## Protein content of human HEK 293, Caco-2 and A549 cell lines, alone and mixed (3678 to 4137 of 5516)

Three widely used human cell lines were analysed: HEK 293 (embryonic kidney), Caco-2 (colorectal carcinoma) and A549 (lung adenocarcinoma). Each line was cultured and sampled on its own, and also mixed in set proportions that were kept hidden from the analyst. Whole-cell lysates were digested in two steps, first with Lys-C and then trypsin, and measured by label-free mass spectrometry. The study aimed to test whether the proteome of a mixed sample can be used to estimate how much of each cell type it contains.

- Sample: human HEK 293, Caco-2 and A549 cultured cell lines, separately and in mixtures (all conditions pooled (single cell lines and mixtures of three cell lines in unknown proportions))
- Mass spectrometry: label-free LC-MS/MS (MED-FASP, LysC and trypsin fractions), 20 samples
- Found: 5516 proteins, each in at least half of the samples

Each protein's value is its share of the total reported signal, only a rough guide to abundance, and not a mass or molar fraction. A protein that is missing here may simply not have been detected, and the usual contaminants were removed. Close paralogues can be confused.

Symbol,Share (ppm),Detected in
RBFOX2,19,20/20
TBC1D23,19,19/20
ITM2B,19,20/20
ALDH4A1,19,20/20
NUDT9,19,20/20
HELZ2,19,20/20
ADA,19,20/20
GNAI1,19,18/20
CDK4,19,20/20
TRUB1,19,20/20
ELMO2,19,20/20
SHKBP1,19,20/20
ACTR1B,19,20/20
UNG,19,20/20
IL18,19,19/20
RB1,19,20/20
LACTB,19,20/20
PUM2,19,20/20
ABR,19,20/20
NUP35,19,20/20
TTC9C,19,19/20
ITPRID2,19,20/20
UXS1,18,19/20
CNNM4,18,20/20
RARS2,18,20/20
UBR2,18,20/20
REEP6,18,14/20
FAM114A1,18,18/20
SLC35E1,18,20/20
RRAGC/RRAGD,18,20/20
RAP1A,18,20/20
TRIP10,18,20/20
SERINC1,18,20/20
PIGK,18,20/20
EML1,18,19/20
TXNDC15,18,20/20
GLRX5,18,20/20
RABEP1,18,20/20
TRIM33,18,20/20
GRIPAP1,18,20/20
RETSAT,18,20/20
SPNS1,18,19/20
HSD17B8,18,20/20
PPP4R1,18,20/20
ARHGEF18,18,19/20
NT5DC3,18,20/20
ASAH1,18,20/20
VPS16,18,20/20
PNKP,18,20/20
LONP2,18,20/20
PHAX,18,20/20
GGA1,18,20/20
PTPN12,18,20/20
MAP7D2,18,20/20
PCYOX1L,18,20/20
GPR107,18,20/20
CLN6,18,19/20
PI4KB,18,16/20
SCAF1,18,20/20
ARRDC1,18,20/20
NFYC,18,20/20
BAG5,18,20/20
MRPL30,18,20/20
SIPA1L3,18,20/20
BAZ2A,18,20/20
ATP11A,18,19/20
TACC1,18,20/20
FYCO1,18,20/20
ATG4B,18,20/20
PARG,18,20/20
LAD1,18,20/20
FHIP2A,18,19/20
TJP2,18,20/20
CD47,18,19/20
ASF1A,18,20/20
MRPL40,18,20/20
GAN,18,20/20
LGALS8,18,20/20
ZNF217,18,15/20
COQ6,18,20/20
KHNYN,18,20/20
PPIL2,18,20/20
ARHGAP35,18,20/20
STK39,18,19/20
DNAJB2,18,20/20
EXOSC1,17,20/20
SMPDL3B,17,20/20
ADAM17,17,20/20
RASA1,17,20/20
FOLR1,17,16/20
TMEM256,17,19/20
BCAS3,17,20/20
SMAD3,17,20/20
SRA1,17,20/20
ORMDL3,17,19/20
ARL8B,17,19/20
CXorf38,17,19/20
HAUS5,17,20/20
SLC1A3,17,17/20
CTTNBP2NL,17,19/20
ADISSP,17,20/20
KLC2,17,20/20
CSNK1D,17,20/20
OS9,17,20/20
SLMAP,17,20/20
DENND4C,17,20/20
EIF2AK4,17,20/20
MRPL32,17,20/20
CFAP298,17,20/20
LARP4,17,20/20
SRXN1,17,20/20
SAAL1,17,20/20
RUSF1,17,18/20
URI1,17,20/20
AS3MT,17,20/20
PVR,17,19/20
IKBKG,17,19/20
SIRT5,17,20/20
PTGR3,17,20/20
GINS2,17,20/20
BCL2L13,17,20/20
ATP5F1D,17,17/20
UGT8,17,18/20
MRPL41,17,20/20
SLC35F2,17,20/20
NSMCE3,17,20/20
GNB4,17,17/20
FCF1,17,20/20
YES1,17,19/20
AKT1S1,17,20/20
POLR2J/POLR2J3/POLR2J2,17,20/20
CRAT,17,18/20
SKP2,17,18/20
LAMTOR5,17,20/20
ASS1,17,20/20
AGPAT5,17,20/20
MAP1LC3B/MAP1LC3B2,17,19/20
ALG9,17,19/20
PRSS8,17,17/20
GTPBP1,17,20/20
NME6,17,20/20
GPATCH4,17,20/20
IREB2,17,20/20
MAP2K6,17,20/20
PPP6R2,17,20/20
EML2,17,20/20
ANKRD17,17,20/20
SMARCD1,17,20/20
PAIP2,17,20/20
ITPRIP,17,18/20
PEX5,17,20/20
TSPAN13,17,19/20
LANCL2,17,20/20
RPS6KB1,17,20/20
POLA2,17,20/20
GALNT3,17,19/20
CTDNEP1,17,20/20
BRD1,17,20/20
TMEM38B,17,20/20
TGOLN2,17,20/20
MICU1,17,20/20
PEX14,17,20/20
TSR2,17,20/20
XRCC3,17,20/20
ERI3,17,20/20
ECSIT,17,19/20
VCPIP1,17,17/20
CASP7,17,20/20
PNPLA6,17,20/20
SLC15A4,17,20/20
WTAP,17,20/20
PIK3C3,16,20/20
SLC46A1,16,18/20
ISY1,16,20/20
DNAJC19,16,19/20
NOP53,16,20/20
DNAJB12,16,20/20
SERINC5,16,18/20
ZFPL1,16,20/20
POP7,16,20/20
DECR2,16,20/20
TTC38,16,20/20
FKBP15,16,20/20
B3GALT6,16,20/20
PTBP2,16,20/20
RCOR1,16,20/20
YAP1,16,20/20
CERT1,16,20/20
LSR,16,18/20
SRCAP,16,20/20
TFB2M,16,20/20
C19orf53,16,20/20
FUCA1,16,20/20
SRPK2,16,20/20
OPTN,16,20/20
VPS26B,16,20/20
TMUB1,16,20/20
VPS8,16,20/20
RBM47,16,20/20
ZMIZ1/ZMIZ2,16,18/20
ATP6AP2,16,20/20
ADO,16,19/20
PLPP1,16,18/20
ARAF,16,20/20
NCBP3,16,20/20
CMC2,16,20/20
STAT2,16,20/20
GUSB,16,20/20
CHDH,16,18/20
GPN1,16,20/20
PACS1,16,20/20
RNF185,16,20/20
ATP6V0A2,16,20/20
TEFM,16,20/20
TNFAIP8,16,20/20
RTF2,16,20/20
GLUL,16,20/20
TPRKB,16,20/20
SPEN,16,20/20
GIPC1,16,20/20
CCDC12,16,20/20
MPHOSPH8,16,20/20
TMEM164,16,20/20
FAM114A2,16,20/20
QRSL1,16,20/20
BCAR1,16,20/20
SLC25A15,16,20/20
KTI12,16,20/20
COMMD10,16,20/20
TRIM65,16,18/20
CCDC25,16,20/20
CERS1,16,19/20
SORBS3,16,20/20
RABL3,16,16/20
PDK1,16,18/20
PALS1,16,20/20
CHUK,16,20/20
RAB34,16,18/20
PCYT1A,16,20/20
CERS5,16,20/20
RAB27B,16,19/20
OSBPL9,16,20/20
PEX6,16,20/20
MINPP1,16,19/20
STX4,16,20/20
MLF2,16,20/20
SIAE,16,20/20
CAVIN2,16,17/20
RPF1,16,20/20
INTS7,16,20/20
HPF1,16,20/20
KNOP1,16,20/20
TENT4B,16,17/20
CREB1,16,20/20
OPLAH,16,19/20
TOE1,16,20/20
AVL9,16,20/20
TMEM179B,16,16/20
GTF2F2,16,20/20
GTF3C5,16,20/20
MRC2,16,18/20
TOX4,16,20/20
MED20,16,20/20
NQO2,16,20/20
PPIL4,16,20/20
ACP6,15,19/20
SELENOO,15,20/20
ZMYM2,15,20/20
BRD8,15,20/20
PARD3,15,20/20
NFYA,15,20/20
MRM3,15,20/20
TLCD1,15,20/20
EPB41L5,15,20/20
RBL2,15,18/20
PPT2,15,18/20
HIF1AN,15,20/20
PURB,15,20/20
PPHLN1,15,19/20
IFI35,15,18/20
SLC12A9,15,20/20
TMF1,15,20/20
TRA2B,15,20/20
BDH1,15,19/20
FCSK,15,20/20
CCNB2,15,20/20
ACAP2,15,20/20
PRC1,15,20/20
RP2,15,20/20
SLC19A1,15,20/20
ACTR5,15,20/20
CDC40,15,20/20
MX1,15,16/20
TIMM10B,15,20/20
USP48,15,20/20
ABCB8,15,19/20
LAMTOR1,15,19/20
FNBP1,15,16/20
SHOC2,15,20/20
PIGO,15,20/20
MAGED1,15,20/20
PTTG1IP,15,20/20
OGFOD3,15,20/20
RABGGTB,15,19/20
SSH3,15,19/20
ARFGAP2,15,20/20
FHL2,15,20/20
THNSL1,15,20/20
NHEJ1,15,20/20
DCK,15,19/20
TAPBP,15,16/20
APOD,15,16/20
MGAT1,15,20/20
UAP1L1,15,20/20
MAP2K3,15,20/20
UBE2J1,15,20/20
SCPEP1,15,20/20
KDSR,15,20/20
C1orf122,15,20/20
PRUNE1,15,20/20
FAM20B,15,19/20
DHX8,15,20/20
STAT5B/STAT5A,15,20/20
S100A14,15,16/20
S100P,15,17/20
TOR4A,15,16/20
COMMD8,15,20/20
MRPL14,15,20/20
TRAPPC1,15,20/20
FCGRT,15,20/20
MRPS14,15,20/20
NUSAP1,15,20/20
GPX8,15,20/20
CAND2,15,17/20
CYP27A1,15,19/20
TBCC,15,20/20
LYRM4,15,20/20
PTPRJ,15,20/20
DCAF7,15,19/20
FLVCR1,15,20/20
MOB2,15,18/20
RDH10,15,20/20
NIPA1,15,20/20
CEP131,15,17/20
SH3BP1,15,19/20
SGTB,15,20/20
CGGBP1,15,19/20
COG1,15,20/20
KCTD15,15,17/20
DOCK6,15,15/20
SAPCD2,15,19/20
GTF2E2,14,20/20
MPV17,14,18/20
CHAMP1,14,20/20
VMA22,14,20/20
AIFM2,14,20/20
EP400,14,20/20
CCNH,14,20/20
C12orf57,14,20/20
BAIAP2,14,20/20
SDR39U1,14,18/20
STEAP3,14,20/20
CLN3,14,20/20
MORC2,14,20/20
DNMBP,14,20/20
SLC30A9,14,16/20
TMED8,14,11/20
STARD7,14,20/20
RNF2,14,20/20
SLC39A11,14,17/20
DAGLB,14,20/20
PDLIM7,14,20/20
CREG1,14,20/20
IRAK1,14,20/20
C17orf75,14,20/20
RHPN2,14,18/20
LAMB3,14,16/20
SUN2,14,19/20
GLT8D1,14,20/20
SUDS3,14,20/20
EHMT2,14,20/20
TPMT,14,20/20
DENND1A,14,10/20
CDKN2AIP,14,20/20
DPH1,14,20/20
LAMTOR2,14,17/20
FASTKD1,14,20/20
WAC,14,20/20
TXNL4A,14,20/20
ANLN,14,20/20
WDR45B,14,20/20
RBPJ,14,20/20
SPPL2A,14,19/20
APPL1,14,20/20
PTP4A1,14,20/20
CCDC90B,14,20/20
STK11IP,14,18/20
ZC3H13,14,10/20
AKT1,14,20/20
TBC1D10B,14,20/20
SCML2,14,20/20
GALNT6,14,20/20
TXN2,14,19/20
HIP1R,14,20/20
ACSS1,14,19/20
PPM1H,14,20/20
ICMT,14,20/20
ARFGAP1,14,20/20
MGMT,14,20/20
DUSP3,14,19/20
EPHB4,14,12/20
TMEM147,14,20/20
COA7,14,20/20
RAB25,14,17/20
SUOX,14,20/20
TRIO,14,16/20
ORMDL1,14,16/20
TERF2,14,20/20
INPP1,14,19/20
DNAJC21,14,20/20
PPIL3,14,20/20
FAM120B,14,20/20
MED4,14,18/20
VAV2,14,19/20
SLC52A2,14,20/20
SUZ12,14,20/20
LRFN1,14,16/20
FIBP,14,20/20
UBE2S,14,20/20
CHP1,14,20/20
TCEAL4,14,20/20
PACSIN3,14,20/20
NOL3,14,19/20
NUDT4,14,20/20
DVL2,14,20/20
GALNT1,13,20/20
CRLF3,13,20/20
AP5Z1,13,15/20
TRAPPC4,13,20/20
BAZ1A,13,20/20
CCDC93,13,20/20
FAM8A1,13,20/20
RRM2B,13,20/20
HINT3,13,20/20
ZC3H4,13,20/20
INTS4,13,20/20
CDC45,13,20/20
TNIK,13,18/20
PLGRKT,13,19/20
MAP2K4,13,20/20
RNF114,13,20/20
GGA2,13,20/20
TAF4,13,20/20
PEX13,13,20/20
UBA5,13,20/20
ATP2B3,13,18/20
RAB23,13,20/20
EEF2K,13,20/20
KDM2B,13,11/20
AAGAB,13,20/20